# CYBB – NADPH oxidase 2, Sus scrofa

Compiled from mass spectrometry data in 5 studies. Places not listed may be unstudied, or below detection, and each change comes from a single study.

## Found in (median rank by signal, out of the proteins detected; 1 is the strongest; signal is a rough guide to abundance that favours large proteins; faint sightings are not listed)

* lung [rank 820 of 6100 (1 study)]
* peripheral blood mononuclear cells [rank 620 of 2800 (1 study)]
* airway leukocytes [rank 710 of 2400 (1 study)]
* proximal colon [rank 900 of 3500 (1 study)]
* cecum [rank 1400 of 3500 (1 study)]
* ileum [rank 1500 of 3300 (1 study)]
* lung upper lobe [rank 1500 of 2900 (1 study)]
* lung lower lobe [rank 1600 of 3200 (1 study)]

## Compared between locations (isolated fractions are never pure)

* jejunum vs proximal colon — gastrointestinal mucus of adult pig — 1.7-fold lower (n=3)